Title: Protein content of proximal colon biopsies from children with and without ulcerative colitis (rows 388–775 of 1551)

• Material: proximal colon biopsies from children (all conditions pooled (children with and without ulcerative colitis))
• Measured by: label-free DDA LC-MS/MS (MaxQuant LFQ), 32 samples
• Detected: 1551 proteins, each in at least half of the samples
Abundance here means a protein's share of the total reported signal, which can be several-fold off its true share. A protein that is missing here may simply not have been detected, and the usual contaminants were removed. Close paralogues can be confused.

• Superoxide dismutase [Cu-Zn] (SOD1)	0.036%
• Heterogeneous nuclear ribonucleoprotein A3 (HNRNPA3)	0.035%
• Adenylate kinase 2, mitochondrial (AK2)	0.035%
• Calcium-activated chloride channel regulator 4 (CLCA4)	0.035%
• Alcohol dehydrogenase class-3 (ADH5)	0.035%
• Stress-induced-phosphoprotein 1 (STIP1)	0.035%
• Large ribosomal subunit protein eL24 (RPL24)	0.034%
• Macrophage-capping protein (CAPG)	0.034%
• Electron transfer flavoprotein subunit beta (ETFB)	0.034%
• SH3 domain-binding glutamic acid-rich-like protein 3 (SH3BGRL3)	0.034%
• Heterochromatin protein 1-binding protein 3 (HP1BP3)	0.034%
• Marginal zone B- and B1-cell-specific protein (MZB1)	0.034%
• Thiosulfate sulfurtransferase (TST)	0.034%
• Large ribosomal subunit protein uL22 (RPL17)	0.034%
• Sodium/potassium-transporting ATPase subunit beta-1 (ATP1B1)	0.034%
• Annexin A11 (ANXA11)	0.034%
• Phosphoglucomutase-1 (PGM1)	0.033%
• Far upstream element-binding protein 2 (KHSRP)	0.033%
• Aspartate aminotransferase, mitochondrial (GOT2)	0.033%
• 4-trimethylaminobutyraldehyde dehydrogenase (ALDH9A1)	0.033%
• Septin-2 (SEPTIN2)	0.033%
• Carbonic anhydrase 1 (CA1)	0.033%
• Apoptosis-inducing factor 1, mitochondrial (AIFM1)	0.033%
• Rho GDP-dissociation inhibitor 2 (ARHGDIB)	0.033%
• Intelectin-1 (ITLN1)	0.033%
• Cullin-associated NEDD8-dissociated protein 1 (CAND1)	0.033%
• Immunoglobulin kappa variable 3-20 (IGKV3-20)	0.033%
• Cadherin-17 (CDH17)	0.033%
• Eukaryotic translation initiation factor 3 subunit A (EIF3A)	0.033%
• Small ribosomal subunit protein uS12 (RPS23)	0.033%
• 2,4-dienoyl-CoA reductase [(3E)-enoyl-CoA-producing], mitochondrial (DECR1)	0.033%
• Dolichyl-diphosphooligosaccharide--protein glycosyltransferase 48 kDa subunit (DDOST)	0.032%
• Cell surface A33 antigen (GPA33)	0.032%
• Prosaposin (PSAP)	0.032%
• LIM domain and actin-binding protein 1 (LIMA1)	0.032%
• Small ribosomal subunit protein eS21 (RPS21)	0.032%
• Enoyl-CoA delta isomerase 1, mitochondrial (ECI1)	0.032%
• Proliferation-associated protein 2G4 (PA2G4)	0.032%
• RNA-binding protein Raly (RALY)	0.032%
• Large ribosomal subunit protein eL22 (RPL22)	0.032%
• Small ribosomal subunit protein uS10 (RPS20)	0.032%
• Endoplasmic reticulum resident protein 44 (ERP44)	0.032%
• Catenin beta-1 (CTNNB1)	0.032%
• Small ribosomal subunit protein uS14 (RPS29)	0.032%
• Septin-7 (SEPTIN7)	0.032%
• Poly [ADP-ribose] polymerase 1 (PARP1)	0.031%
• Cathepsin Z (CTSZ)	0.031%
• Trefoil factor 3 (TFF3)	0.031%
• Tryptophan--tRNA ligase, cytoplasmic (WARS1)	0.031%
• UMP-CMP kinase (CMPK1)	0.031%
• Thymosin beta-10 (TMSB10)	0.031%
• Argininosuccinate synthase (ASS1)	0.031%
• Cytochrome c1, heme protein, mitochondrial (CYC1)	0.031%
• Small ribosomal subunit protein eS12 (RPS12)	0.031%
• Peroxiredoxin-5, mitochondrial (PRDX5)	0.03%
• Calpain-1 catalytic subunit (CAPN1)	0.03%
• Actin-related protein 2/3 complex subunit 3 (ARPC3)	0.03%
• Small ribosomal subunit protein eS7 (RPS7)	0.03%
• Dihydropyrimidinase-related protein 2 (DPYSL2)	0.03%
• Plastin-1 (PLS1)	0.03%
• Non-histone chromosomal protein HMG-17 (HMGN2)	0.03%
• Peroxisomal multifunctional enzyme type 2 (HSD17B4)	0.03%
• NADH dehydrogenase [ubiquinone] iron-sulfur protein 3, mitochondrial (NDUFS3)	0.029%
• NADH-ubiquinone oxidoreductase 75 kDa subunit, mitochondrial (NDUFS1)	0.029%
• Vesicle-trafficking protein SEC22b (SEC22B)	0.029%
• Heterogeneous nuclear ribonucleoprotein R (HNRNPR)	0.029%
• Heterogeneous nuclear ribonucleoprotein F (HNRNPF)	0.029%
• NAD(P) transhydrogenase, mitochondrial (NNT)	0.029%
• 14-3-3 protein eta (YWHAH)	0.029%
• Large ribosomal subunit protein eL32 (RPL32)	0.029%
• Serine/arginine-rich splicing factor 1 (SRSF1)	0.029%
• Glutamine--fructose-6-phosphate aminotransferase [isomerizing] 1 (GFPT1)	0.029%
• Dolichyl-diphosphooligosaccharide--protein glycosyltransferase subunit 2 (RPN2)	0.029%
• Unconventional myosin-Ic (MYO1C)	0.029%
• AP-2 complex subunit beta (AP2B1)	0.028%
• Four and a half LIM domains protein 1 (FHL1)	0.028%
• Carbonyl reductase [NADPH] 1 (CBR1)	0.028%
• Succinate dehydrogenase [ubiquinone] iron-sulfur subunit, mitochondrial (SDHB)	0.028%
• Actin-related protein 2 (ACTR2)	0.027%
• Aspartate aminotransferase, cytoplasmic (GOT1)	0.027%
• Protein POF1B (POF1B)	0.027%
• Small COPII coat GTPase SAR1A (SAR1A)	0.027%
• ATPase inhibitor, mitochondrial (ATP5IF1)	0.027%
• T-complex protein 1 subunit zeta (CCT6A)	0.027%
• Dihydropyrimidinase-related protein 3 (DPYSL3)	0.027%
• Isocitrate dehydrogenase [NAD] subunit alpha, mitochondrial (IDH3A)	0.027%
• Poly(rC)-binding protein 2 (PCBP2)	0.027%
• Myosin regulatory light chain 12A (MYL12A/MYL12B)	0.027%
• ATP synthase F(0) complex subunit g, mitochondrial (ATP5MG)	0.027%
• High mobility group protein B2 (HMGB2)	0.027%
• Caveolin-1 (CAV1)	0.027%
• Adenosylhomocysteinase (AHCY)	0.027%
• ATP-dependent 6-phosphofructokinase, liver type (PFKL)	0.027%
• Integrin beta-2 (ITGB2)	0.026%
• Non-POU domain-containing octamer-binding protein (NONO)	0.026%
• Small nuclear ribonucleoprotein Sm D2 (SNRPD2)	0.026%
• Destrin (DSTN)	0.026%
• Epiplakin (EPPK1)	0.026%
• Septin-9 (SEPTIN9)	0.026%
• Calpastatin (CAST)	0.026%
• Mitochondrial adenyl nucleotide antiporter SLC25A24 (SLC25A24)	0.026%
• Bifunctional glutamate/proline--tRNA ligase (EPRS1)	0.026%
• Adenosine 5'-monophosphoramidase HINT1 (HINT1)	0.026%
• Small ribosomal subunit protein eS17 (RPS17)	0.026%
• Ras-related protein Rap-1b (RAP1B/RAP1BL)	0.026%
• Thymidine phosphorylase (TYMP)	0.026%
• Large ribosomal subunit protein eL33 (RPL35A)	0.026%
• Nicotinamide phosphoribosyltransferase (NAMPT)	0.026%
• Protein S100-A10 (S100A10)	0.026%
• X-ray repair cross-complementing protein 6 (XRCC6)	0.026%
• Glutathione S-transferase omega-1 (GSTO1)	0.026%
• Serine/threonine-protein phosphatase 2A 65 kDa regulatory subunit A alpha isoform (PPP2R1A)	0.025%
• Laminin subunit gamma-1 (LAMC1)	0.025%
• Protein transport protein Sec61 subunit beta (SEC61B)	0.025%
• Cytochrome c (CYCS)	0.025%
• T-complex protein 1 subunit epsilon (CCT5)	0.025%
• Coagulation factor XIII A chain (F13A1)	0.025%
• Plakophilin-2 (PKP2)	0.025%
• Small ubiquitin-related modifier 2 (SUMO2)	0.025%
• Vigilin (HDLBP)	0.025%
• Heat shock 70 kDa protein 4 (HSPA4)	0.025%
• Glyoxalase domain-containing protein 4 (GLOD4)	0.025%
• Aminopeptidase B (RNPEP)	0.025%
• Vasodilator-stimulated phosphoprotein (VASP)	0.025%
• Sterol carrier protein 2 (SCP2)	0.024%
• Fatty acid synthase (FASN)	0.024%
• UDP-glucose:glycoprotein glucosyltransferase 1 (UGGT1)	0.024%
• Glutamine amidotransferase-like class 1 domain-containing protein 3, mitochondrial (GATD3)	0.024%
• Deoxynucleoside triphosphate triphosphohydrolase SAMHD1 (SAMHD1)	0.024%
• Thiol S-methyltransferase TMT1A (TMT1A)	0.024%
• Lamina-associated polypeptide 2, isoforms beta/gamma (TMPO)	0.024%
• Microtubule-associated protein 4 (MAP4)	0.024%
• Spliceosome RNA helicase DDX39B (DDX39B)	0.024%
• Elongation factor 1-beta (EEF1B2)	0.024%
• Cysteine and glycine-rich protein 1 (CSRP1)	0.024%
• Dihydrolipoyllysine-residue succinyltransferase component of 2-oxoglutarate dehydrogenase complex, mitochondrial (DLST)	0.024%
• C-1-tetrahydrofolate synthase, cytoplasmic (MTHFD1)	0.024%
• Serine/arginine-rich splicing factor 4 (SRSF4)	0.024%
• Coatomer subunit gamma-1 (COPG1)	0.024%
• Delta-1-pyrroline-5-carboxylate synthase (ALDH18A1)	0.024%
• Probable ATP-dependent RNA helicase DDX5 (DDX5)	0.024%
• Large ribosomal subunit protein eL43 (RPL37A)	0.024%
• Far upstream element-binding protein 1 (FUBP1)	0.023%
• Long-chain-fatty-acid--CoA ligase 5 (ACSL5)	0.023%
• Proliferating cell nuclear antigen (PCNA)	0.023%
• Tapasin (TAPBP)	0.023%
• Short-chain specific acyl-CoA dehydrogenase, mitochondrial (ACADS)	0.023%
• Receptor expression-enhancing protein 5 (REEP5)	0.023%
• Bifunctional 3'-phosphoadenosine 5'-phosphosulfate synthase 2 (PAPSS2)	0.023%
• Myristoylated alanine-rich C-kinase substrate (MARCKS)	0.023%
• Mitochondrial 2-oxoglutarate/malate carrier protein (SLC25A11)	0.023%
• Galectin-9 (LGALS9)	0.023%
• Guanine nucleotide-binding protein G(I)/G(S)/G(T) subunit beta-1 (GNB1)	0.023%
• Leukotriene A-4 hydrolase (LTA4H)	0.023%
• Tropomyosin alpha-4 chain (TPM4)	0.023%
• 3-hydroxyisobutyryl-CoA hydrolase, mitochondrial (HIBCH)	0.023%
• Aspartate--tRNA ligase, cytoplasmic (DARS1)	0.023%
• Hsc70-interacting protein (ST13/ST13P5/ST13P4)	0.023%
• Signal peptidase complex subunit 2 (SPCS2)	0.023%
• Ras-related protein Rab-14 (RAB14)	0.022%
• Progranulin (GRN)	0.022%
• Pyruvate dehydrogenase E1 component subunit alpha, somatic form, mitochondrial (PDHA1)	0.022%
• Superoxide dismutase [Mn], mitochondrial (SOD2)	0.022%
• Acetyl-CoA acetyltransferase, mitochondrial (ACAT1)	0.022%
• Glutathione reductase, mitochondrial (GSR)	0.022%
• ATP-dependent RNA helicase DDX3X (DDX3X)	0.022%
• Interleukin enhancer-binding factor 3 (ILF3)	0.022%
• Ras-related protein Rab-6A (RAB6A)	0.022%
• Phosphoenolpyruvate carboxykinase [GTP], mitochondrial (PCK2)	0.022%
• Immunoglobulin lambda-like polypeptide 5 (IGLL5/IGLC1)	0.022%
• Glutathione S-transferase kappa 1 (GSTK1)	0.022%
• Desmocollin-2 (DSC2)	0.021%
• NADH dehydrogenase [ubiquinone] 1 beta subcomplex subunit 9 (NDUFB9)	0.021%
• Actin-related protein 2/3 complex subunit 2 (ARPC2)	0.021%
• Leucine-rich repeat-containing protein 59 (LRRC59)	0.021%
• Large ribosomal subunit protein eL42 (RPL36A)	0.021%
• CD44 antigen (CD44)	0.021%
• Aldehyde dehydrogenase X, mitochondrial (ALDH1B1)	0.021%
• Signal peptidase complex subunit 3 (SPCS3)	0.021%
• Immunoglobulin heavy variable 3-7 (IGHV3-7/IGHV3-21/IGHV3-48/…)	0.021%
• Collagen alpha-1(IV) chain (COL4A1/COL4A5)	0.021%
• Ubiquitin-conjugating enzyme E2 variant 1 (UBE2V1)	0.021%
• Serine/threonine-protein phosphatase PP1-alpha catalytic subunit (PPP1CA)	0.021%
• Collagen alpha-2(IV) chain (COL4A2)	0.021%
• Tissue alpha-L-fucosidase (FUCA1)	0.021%
• Proteasome subunit alpha type-6 (PSMA6)	0.021%
• Proteasome subunit alpha type-4 (PSMA4)	0.021%
• HLA class II histocompatibility antigen, DRB1 beta chain (HLA-DRB1)	0.021%
• Ubiquitin-fold modifier 1 (UFM1)	0.021%
• Histone H1.10 (H1-10)	0.021%
• Bifunctional phosphoribosylaminoimidazole carboxylase/phosphoribosylaminoimidazole succinocarboxamide synthetase (PAICS)	0.021%
• Nuclear mitotic apparatus protein 1 (NUMA1)	0.021%
• 14-3-3 protein theta (YWHAQ)	0.021%
• Vacuolar protein sorting-associated protein 35 (VPS35)	0.02%
• Clathrin light chain A (CLTA)	0.02%
• Cytochrome b-c1 complex subunit 6, mitochondrial (UQCRH)	0.02%
• Carnitine O-palmitoyltransferase 1, liver isoform (CPT1A)	0.02%
• Hexokinase-1 (HK1)	0.02%
• Translocon-associated protein subunit delta (SSR4)	0.02%
• DNA repair nuclease/redox regulator APEX1 (APEX1)	0.02%
• ELAV-like protein 1 (ELAVL1)	0.02%
• Guanine nucleotide-binding protein G(I)/G(S)/G(O) subunit gamma-12 (GNG12)	0.02%
• Non-selective voltage-gated ion channel VDAC3 (VDAC3)	0.02%
• Enoyl-CoA hydratase, mitochondrial (ECHS1)	0.02%
• Protein transport protein Sec61 subunit alpha isoform 1 (SEC61A1/SEC61A2)	0.02%
• ADP-ribosylation factor 3 (ARF3/ARF1)	0.02%
• Copine-3 (CPNE3)	0.02%
• Tumor protein D52 (TPD52)	0.02%
• Drebrin-like protein (DBNL)	0.019%
• Isovaleryl-CoA dehydrogenase, mitochondrial (IVD)	0.019%
• Coronin-1B (CORO1B)	0.019%
• CD59 glycoprotein (CD59)	0.019%
• PRA1 family protein 3 (ARL6IP5)	0.019%
• Hemoglobin subunit delta (HBD)	0.019%
• Stomatin (STOM)	0.019%
• 2-oxoglutarate dehydrogenase complex component E1 (OGDH)	0.019%
• Caveolae-associated protein 1 (CAVIN1)	0.019%
• MICOS complex subunit MIC19 (CHCHD3)	0.019%
• Pyridoxal-dependent decarboxylase domain-containing protein 1 (PDXDC1)	0.019%
• Ribonuclease inhibitor (RNH1)	0.019%
• 3-mercaptopyruvate sulfurtransferase (MPST)	0.019%
• ATP-citrate synthase (ACLY)	0.019%
• Aldo-keto reductase family 1 member B1 (AKR1B1)	0.019%
• Alpha-1-acid glycoprotein 1 (ORM1)	0.019%
• ADP-ribosylation factor 4 (ARF4)	0.019%
• Mimecan (OGN)	0.019%
• Succinate--CoA ligase [ADP-forming] subunit beta, mitochondrial (SUCLA2)	0.019%
• Tricarboxylate transport protein, mitochondrial (SLC25A1)	0.019%
• Pyruvate dehydrogenase E1 component subunit beta, mitochondrial (PDHB)	0.019%
• NADPH oxidase 2 (CYBB)	0.018%
• Integrin beta-4 (ITGB4)	0.018%
• Cytochrome c oxidase subunit 6B1 (COX6B1)	0.018%
• EF-hand domain-containing protein D2 (EFHD2)	0.018%
• Lysosome-associated membrane glycoprotein 1 (LAMP1)	0.018%
• Coronin-1C (CORO1C)	0.018%
• Golgi apparatus protein 1 (GLG1)	0.018%
• Vitamin D-binding protein (GC)	0.018%
• Matrin-3 (MATR3)	0.018%
• Proteasome subunit alpha type-2 (PSMA2)	0.018%
• Dihydrolipoyllysine-residue acetyltransferase component of pyruvate dehydrogenase complex, mitochondrial (DLAT)	0.018%
• Sulfotransferase 1A1 (SULT1A1/SULT1A2)	0.018%
• Large ribosomal subunit protein uL15 (RPL27A)	0.018%
• Serine hydroxymethyltransferase, mitochondrial (SHMT2)	0.018%
• Heterogeneous nuclear ribonucleoprotein H3 (HNRNPH3)	0.018%
• Galectin-3-binding protein (LGALS3BP)	0.018%
• Integrin alpha-6 (ITGA6)	0.018%
• Valine--tRNA ligase (VARS1)	0.018%
• Ras-related protein Rab-10 (RAB10)	0.018%
• Reticulon-4 (RTN4)	0.018%
• Proteasome subunit alpha type-7 (PSMA7/PSMA8)	0.018%
• Actin-related protein 2/3 complex subunit 5 (ARPC5)	0.017%
• RNA-splicing ligase RtcB homolog (RTCB)	0.017%
• Transcription intermediary factor 1-beta (TRIM28)	0.017%
• Caspase-1 (CASP1)	0.017%
• Lymphocyte-specific protein 1 (LSP1)	0.017%
• Proteasome subunit alpha type-5 (PSMA5)	0.017%
• S-formylglutathione hydrolase (ESD)	0.017%
• Neutrophil elastase (ELANE)	0.017%
• Protein transport protein Sec23A (SEC23A)	0.017%
• Src substrate cortactin (CTTN)	0.017%
• Eukaryotic translation initiation factor 3 subunit L (EIF3L)	0.017%
• NADH dehydrogenase [ubiquinone] flavoprotein 2, mitochondrial (NDUFV2)	0.017%
• Mitochondrial dicarboxylate carrier (B4DLN1)	0.017%
• Transmembrane emp24 domain-containing protein 10 (TMED10)	0.016%
• Apolipoprotein A-II (APOA2)	0.016%
• Protein transport protein Sec31A (SEC31A)	0.016%
• Calponin-1 (CNN1)	0.016%
• Lipoma-preferred partner (LPP)	0.016%
• Acidic leucine-rich nuclear phosphoprotein 32 family member A (ANP32A)	0.016%
• Signal transducer and activator of transcription 3 (STAT3)	0.016%
• Medium-chain specific acyl-CoA dehydrogenase, mitochondrial (ACADM)	0.016%
• Translationally-controlled tumor protein (TPT1)	0.016%
• Very-long-chain 3-oxoacyl-CoA reductase (HSD17B12)	0.016%
• Signal transducer and activator of transcription 1-alpha/beta (STAT1)	0.016%
• Large ribosomal subunit protein uL29 (RPL35)	0.016%
• Aldo-keto reductase family 1 member B10 (AKR1B10)	0.016%
• Scaffold protein ILK (ILK)	0.016%
• V-type proton ATPase subunit B, brain isoform (ATP6V1B2)	0.016%
• Desmoglein-2 (DSG2)	0.016%
• Hexokinase-2 (HK2)	0.016%
• Calpain small subunit 1 (CAPNS1)	0.016%
• Single-stranded DNA-binding protein, mitochondrial (SSBP1)	0.015%
• Inorganic pyrophosphatase (PPA1)	0.015%
• Vesicle-associated membrane protein-associated protein A (VAPA)	0.015%
• Ceruloplasmin (CP)	0.015%
• Zyxin (ZYX)	0.015%
• Sorting nexin-3 (SNX3)	0.015%
• Transformer-2 protein homolog beta (TRA2B)	0.015%
• Thiosulfate:glutathione sulfurtransferase (TSTD1)	0.015%
• Chymase (CMA1)	0.015%
• Hemopexin (HPX)	0.015%
• Tripeptidyl-peptidase 1 (TPP1)	0.015%
• Ras GTPase-activating-like protein IQGAP2 (IQGAP2)	0.015%
• Adenosylhomocysteinase 3 (AHCYL2)	0.015%
• Serpin H1 (SERPINH1)	0.015%
• Acylamino-acid-releasing enzyme (APEH)	0.015%
• Cytoplasmic aconitate hydratase (ACO1)	0.015%
• Methylmalonate-semialdehyde/malonate-semialdehyde dehydrogenase [acylating], mitochondrial (ALDH6A1)	0.015%
• Cytochrome b-c1 complex subunit 8 (UQCRQ)	0.015%
• Septin-11 (SEPTIN11)	0.015%
• Complement factor H (CFH)	0.015%
• HLA class I histocompatibility antigen, C alpha chain (HLA-C)	0.015%
• Tropomyosin alpha-1 chain (TPM1)	0.015%
• Cytochrome c oxidase subunit NDUFA4 (NDUFA4)	0.015%
• Olfactomedin-4 (OLFM4)	0.015%
• Translocator protein (TSPO)	0.015%
• Eukaryotic initiation factor 4A-III (EIF4A3)	0.015%
• Eukaryotic translation initiation factor 3 subunit E (EIF3E)	0.015%
• Non-histone chromosomal protein HMG-14 (HMGN1)	0.014%
• Bifunctional purine biosynthesis protein ATIC (ATIC)	0.014%
• GTP:AMP phosphotransferase AK3, mitochondrial (AK3)	0.014%
• Sorting nexin-2 (SNX2)	0.014%
• General vesicular transport factor p115 (USO1)	0.014%
• Large ribosomal subunit protein eL21 (RPL21)	0.014%
• Signal recognition particle 9 kDa protein (SRP9)	0.014%
• KH domain-containing, RNA-binding, signal transduction-associated protein 1 (KHDRBS1)	0.014%
• Transforming protein RhoA (RHOA)	0.014%
• Enhancer of rudimentary homolog (ERH)	0.014%
• Small ribosomal subunit protein uS19 (RPS15)	0.014%
• Mitotic interactor and substrate of PLK1 (MISP)	0.014%
• Histone H1.3 (H1-3)	0.014%
• rRNA 2'-O-methyltransferase fibrillarin (FBL)	0.014%
• Eukaryotic translation initiation factor 4B (EIF4B)	0.014%
• Ubiquitin-conjugating enzyme E2 N (UBE2N/UBE2NL)	0.014%
• Glutathione synthetase (GSS)	0.014%
• Nucleolar protein 56 (NOP56)	0.014%
• Eukaryotic translation initiation factor 3 subunit C (EIF3C/EIF3CL)	0.014%
• Peptidyl-prolyl cis-trans isomerase FKBP1A (FKBP1A)	0.014%
• S-adenosylmethionine synthase isoform type-2 (MAT2A)	0.014%
• Charged multivesicular body protein 4b (CHMP4B)	0.014%
• Peptidyl-prolyl cis-trans isomerase FKBP4 (FKBP4)	0.014%
• Amine oxidase [flavin-containing] B (MAOB)	0.013%
• Membrane-associated progesterone receptor component 1 (PGRMC1)	0.013%
• Ran-specific GTPase-activating protein (RANBP1)	0.013%
• Adipocyte plasma membrane-associated protein (APMAP)	0.013%
• Heterogeneous nuclear ribonucleoprotein A/B (HNRNPAB)	0.013%
• Pre-mRNA-processing-splicing factor 8 (PRPF8)	0.013%
• Programmed cell death protein 4 (PDCD4)	0.013%
• Heterogeneous nuclear ribonucleoprotein U-like protein 2 (HNRNPUL2)	0.013%
• Putative protein-lysine deacylase ABHD14B (ABHD14B)	0.013%
• Signal recognition particle 14 kDa protein (SRP14)	0.013%
• Adenine phosphoribosyltransferase (APRT)	0.013%
• ADP/ATP translocase 3 (SLC25A6)	0.013%
• Large ribosomal subunit protein eL27 (RPL27)	0.013%
• Proteasomal ubiquitin receptor ADRM1 (ADRM1)	0.013%
• Kinectin (KTN1)	0.013%
• Hydroxymethylglutaryl-CoA lyase, mitochondrial (HMGCL)	0.013%
• Peroxiredoxin-4 (PRDX4)	0.013%
• N(G),N(G)-dimethylarginine dimethylaminohydrolase 1 (DDAH1)	0.013%
• CD151 antigen (CD151)	0.013%
• Heterogeneous nuclear ribonucleoprotein A0 (HNRNPA0)	0.013%
• Serine/arginine-rich splicing factor 7 (SRSF7)	0.013%
• Hsp90 co-chaperone Cdc37 (CDC37)	0.013%
• Erlin-2 (ERLIN2)	0.012%
• Na(+)/H(+) exchange regulatory cofactor NHE-RF1 (NHERF1)	0.012%
• Small nuclear ribonucleoprotein-associated proteins B and B' (SNRPB/SNRPN)	0.012%
• Alanine--tRNA ligase, cytoplasmic (AARS1)	0.012%
• Vesicle-fusing ATPase (NSF)	0.012%
• Nucleobindin-1 (NUCB1)	0.012%
• Dynamin-2 (DNM2)	0.012%
• Aminopeptidase N (ANPEP)	0.012%
• RNA-binding protein 14 (RBM14)	0.012%
• KN motif and ankyrin repeat domain-containing protein 2 (KANK2)	0.012%
• AP-2 complex subunit alpha-1 (AP2A1)	0.012%
• Solute carrier family 67 member A1 (SLC67A1)	0.012%
• Thioredoxin-related transmembrane protein 1 (TMX1)	0.012%
• Glia maturation factor gamma (GMFG)	0.012%
• High mobility group nucleosome-binding domain-containing protein 4 (HMGN4)	0.012%
• Kinesin-1 heavy chain (KIF5B)	0.012%
• Fermitin family homolog 3 (FERMT3)	0.012%
• AP-2 complex subunit mu (AP2M1)	0.012%
• Alpha-aminoadipic semialdehyde dehydrogenase (ALDH7A1)	0.012%
• Tropomodulin-3 (TMOD3)	0.012%
• Transmembrane 9 superfamily member 3 (TM9SF3)	0.012%
• TAR DNA-binding protein 43 (TARDBP)	0.012%
• Delta(14)-sterol reductase LBR (LBR)	0.012%
• Fructose-bisphosphate aldolase B (ALDOB)	0.012%
• Prostaglandin E synthase 3 (PTGES3)	0.012%
• Cell cycle and apoptosis regulator protein 2 (CCAR2)	0.012%
• Serine/arginine-rich splicing factor 6 (SRSF6)	0.012%
• Coatomer subunit beta (COPB1)	0.012%
• NADH-cytochrome b5 reductase 3 (CYB5R3)	0.012%
• cAMP-dependent protein kinase type II-alpha regulatory subunit (PRKAR2A)	0.012%
• Carboxymethylenebutenolidase homolog (CMBL)	0.012%
• Protein S100-A16 (S100A16)	0.012%
• Ribonuclease T2 (RNASET2)	0.012%
• Scavenger receptor cysteine-rich domain-containing protein DMBT1 (DMBT1)	0.012%
• Guanine nucleotide-binding protein subunit alpha-11 (GNA11)	0.012%